Title: DnaJ heat shock protein family (Hsp40) member C9 (DNAJC9), Chlorocebus sabaeus [A0A0D9R8J7]

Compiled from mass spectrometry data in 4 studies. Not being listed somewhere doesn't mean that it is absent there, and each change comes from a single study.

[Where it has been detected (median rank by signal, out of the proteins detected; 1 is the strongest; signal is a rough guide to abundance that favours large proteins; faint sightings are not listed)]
- Vero E6 cells [#340 of 5100 (2 studies, 330 to 360)]
- COS-7 cells [#820 of 7900 (1 study)]
- Vero E6 cells (Chlorocebus sabaeus with Severe acute respiratory syndrome coronavirus 2) [#640 of 4400 (3 studies, 300 to 930)]